## Homo sapiens Fetuin-B (FETUB) [Q9UGM5]

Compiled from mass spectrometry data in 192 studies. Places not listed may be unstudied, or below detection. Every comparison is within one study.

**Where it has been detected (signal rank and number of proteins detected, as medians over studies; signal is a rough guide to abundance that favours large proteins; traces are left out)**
surgical drain fluid  no. 120 of 1700 (1 study)
amniotic fluid  no. 140 of 1700 (2 studies, 49 to 220)
IVF culture medium  no. 31 of 88 (1 study)
drain fluid  no. 300 of 1500 (1 study)
follicular fluid  no. 240 of 980 (1 study)
blood serum  no. 160 of 390 (25 studies, middle half 130 to 190)
blood plasma  no. 160 of 360 (59 studies, middle half 140 to 180)
synovial fluid  no. 200 of 490 (1 study)
dermal interstitial fluid  no. 220 of 480 (1 study)
blood plasma (Homo sapiens with Severe acute respiratory syndrome coronavirus 2)  no. 200 of 290 (1 study)
cerebrospinal fluid  no. 360 of 820 (22 studies, middle half 330 to 400)
aqueous humor  no. 360 of 780 (5 studies, 210 to 460)
uterine fluid  no. 650 of 2400 (1 study)
vitreous humor  no. 330 of 600 (4 studies, 200 to 360)
mural thrombus  no. 600 of 1700 (1 study)
gingival crevicular fluid (Homo sapiens with microbial community)  no. 810 of 2500 (1 study)
breast  no. 1400 of 7300 (1 study)
carotid atherosclerotic plaque  no. 1100 of 4400 (1 study)
aortic valve  no. 1100 of 3800 (1 study)
bronchoalveolar lavage fluid  no. 840 of 2000 (3 studies, 440 to 1800)
pleura  no. 1500 of 5500 (1 study)
sonicate fluid  no. 1100 of 2700 (1 study)
tear fluid  no. 1300 of 3100 (2 studies, 730 to 1900)
nasal secretions  no. 940 of 1400 (1 study)
bile  no. 1200 of 2000 (2 studies, 1100 to 1300)
urine  no. 1100 of 1700 (2 studies, 1000 to 1200)
skin  no. 2200 of 4100 (4 studies, 1900 to 3200)
anus  no. 1800 of 2600 (1 study)
metastatic pancreatic ductal adenocarcinoma tumor  no. 3000 of 7000 (1 study)
thoracic aorta  no. 3100 of 6800 (1 study)
placental villi (Homo sapiens with Zika virus)  no. 2100 of 3200 (1 study)
liver  no. 3100 of 6600 (4 studies, 2600 to 4000)
placental villi  no. 2200 of 3200 (1 study)
right atrium  no. 3000 of 5200 (1 study)
naive T cells  no. 3000 of 5400 (1 study)
ovarian tumor  no. 4000 of 8900 (1 study)
liver metastasis  no. 3900 of 7000 (1 study)
pancreatic tumor  no. 4500 of 8200 (2 studies, 4000 to 4900)
colorectal tumor  no. 5600 of 10000 (1 study)

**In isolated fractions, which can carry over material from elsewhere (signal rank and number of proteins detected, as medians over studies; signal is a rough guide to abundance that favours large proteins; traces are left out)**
amniotic fluid, depleted of abundant proteins (Homo sapiens with Human cytomegalovirus)  no. 91 of 960 (1 study)
blood serum, depleted of abundant proteins  no. 120 of 740 (9 studies, middle half 96 to 130)
blood plasma, depleted of abundant proteins  no. 110 of 640 (24 studies, middle half 100 to 150)
synovial fluid, depleted of abundant proteins  no. 90 of 350 (1 study)
blood plasma, depleted of abundant proteins (Homo sapiens with Salmonella enterica)  no. 110 of 350 (1 study)
blood serum, extracellular vesicles (Homo sapiens with Mycobacterium tuberculosis)  no. 110 of 390 (1 study)
amniotic fluid, extracellular vesicles  no. 460 of 3400 (3 studies, 200 to 720)
blood plasma, extracellular vesicles  no. 350 of 1700 (2 studies, 190 to 510)
cerebrospinal fluid, bead-enriched fraction  no. 370 of 1500 (1 study)
cerebrospinal fluid, extracellular vesicles  no. 370 of 1300 (1 study)

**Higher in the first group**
aortic valve tissue from human patients; severe calcific aortic stenosis vs non-stenotic controls: 1.9x (n=9)
extracellular vesicles isolated from human blood plasma; severe vs mild COVID-19: 2.9x (n=8)
serum from infants in a mother-infant cohort; 12 months of age vs 3 months of age: 1.9x (n=22)
left ventricular myocardium of adult women; non-peripartum cardiomyopathy vs healthy donors: 2.4x (n=4)
infrarenal abdominal aorta tissue from human adults; aneurysm tissue without thrombus vs control aorta: 3x (n=5)
urine of adult people; CKD stage 3 vs healthy controls: 5.1x (n=6)
urine of adult people; CKD stage 5 vs healthy controls: 20x (n=6)
urine of adult people; CKD stage 5 vs CKD stage 1: 12x (n=9)
urine of people in living kidney transplantation; recipients 4 weeks after transplantation vs donors before transplantation: 8.6x (n=23)
urine of people in living kidney transplantation; recipients 1 year after transplantation vs donors before transplantation: 11x (n=4)
tissue-engineered human veins; reconditioning with whole blood vs decellularized: 5.2x (n=15)

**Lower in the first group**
adrenal gland tissue from children; adrenocortical tumour vs normal adrenal tissue: 1.7x (n=32)
extracellular vesicles isolated from human amniotic fluid; term vs second trimester gestation: 5.5x (n=6)
serum from mothers in a mother-infant cohort; 3 months postpartum vs third trimester of pregnancy: 4x (n=22)
serum from human adults; ARDS vs healthy controls: 2.8x (n=5)
surgically resected breast tissue from patients with triple-negative breast cancer; triple-negative breast tumor vs matched adjacent non-tumor tissue: 3.5x (n=9)
cerebrospinal fluid from human donors; 0.1% blood spike-in vs no blood: 2x (n=4)
postoperative abdominal drain fluid from patients after pancreatic surgery; postoperative leakage vs no leakage, day 3 after surgery: 1.8x (n=14)

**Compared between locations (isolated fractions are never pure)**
Homo sapiens blood plasma; extracellular vesicles vs neat plasma: 5.3x lower (n=2, technical repeats)